== Uncharacterized protein C17H9.07 (SPAC17H9.07), Schizosaccharomyces pombe ==

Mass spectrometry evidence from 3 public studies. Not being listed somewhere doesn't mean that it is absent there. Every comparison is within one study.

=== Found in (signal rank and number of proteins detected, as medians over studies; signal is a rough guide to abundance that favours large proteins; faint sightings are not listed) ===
* cultured cells — #1600 of 3000 (2 studies, 1400 to 1700)

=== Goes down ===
* phosphate-free medium for 8 h vs before starvation, in Schizosaccharomyces pombe whole-cell lysates: 1.4-fold
* phosphate-free medium for 12 h vs before starvation, in Schizosaccharomyces pombe whole-cell lysates: 1.5-fold
* phosphate-free medium for 24 h vs before starvation, in Schizosaccharomyces pombe whole-cell lysates: 1.6-fold